# PBK (PDZ binding kinase) in Chlorocebus sabaeus

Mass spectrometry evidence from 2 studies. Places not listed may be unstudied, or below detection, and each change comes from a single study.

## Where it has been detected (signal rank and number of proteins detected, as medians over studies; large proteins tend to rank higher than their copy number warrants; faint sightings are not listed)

* Vero E6 cells [rank 1900 of 6100 (1 study)]
* Vero E6 cells (Chlorocebus sabaeus with Severe acute respiratory syndrome coronavirus 2) [rank 2300 of 6100 (1 study)]
* COS-7 cells [rank 3000 of 7900 (1 study)]